## CTHT_0033250 DJ-1/PfpI domain-containing protein in Chaetomium thermophilum

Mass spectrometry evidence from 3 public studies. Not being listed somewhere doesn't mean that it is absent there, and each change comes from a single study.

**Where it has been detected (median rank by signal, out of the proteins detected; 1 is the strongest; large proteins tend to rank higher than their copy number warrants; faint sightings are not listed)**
cultured cells  rank 270 of 5000 (1 study)
mycelium  rank 1200 of 3700 (1 study)

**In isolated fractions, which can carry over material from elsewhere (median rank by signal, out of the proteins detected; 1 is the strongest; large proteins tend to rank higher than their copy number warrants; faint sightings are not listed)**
cultured cells, high-molecular-weight SEC fractions  rank 710 of 3000 (1 study)